# Metabolites identified in pooled tissues of the magnolia relative Michelia maudiae

Michelia maudiae is an evergreen flowering tree of the magnolia family (Magnoliaceae) native to southern China and grown as an ornamental. Several of its tissues were combined into one reference sample and analysed by liquid chromatography with tandem mass spectrometry. Compounds were named by matching their fragment spectra to reference libraries, so the list is short and shows only what could be matched confidently.

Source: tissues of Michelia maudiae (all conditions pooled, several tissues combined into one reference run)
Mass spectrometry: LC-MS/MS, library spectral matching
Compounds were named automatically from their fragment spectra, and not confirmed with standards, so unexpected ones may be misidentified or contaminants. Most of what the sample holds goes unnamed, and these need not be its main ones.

Anonaine
Chlorogenic acid
Choline
Coclaurine
Cryptochlorogenic acid
Glycerophosphocholine
Loliolide
N-Acetyltryptophan
Pantothenic acid
Phosphocholine
Quinic acid
Reticuline
Riboflavin
Sinapic acid
Syringaldehyde
Vicenin 2

The benzylisoquinoline alkaloids coclaurine and reticuline and the aporphine anonaine stand out, as these alkaloids are characteristic of the magnolia family; reticuline is the branch-point precursor from which many such alkaloids are made. Much of the rest comes from the phenylpropanoid and the related shikimate pathways, including chlorogenic and cryptochlorogenic acids (caffeoylquinic acid isomers), quinic acid, sinapic acid and syringaldehyde, along with the flavone C-glycoside vicenin 2. Choline, phosphocholine and glycerophosphocholine are intermediates of phospholipid metabolism.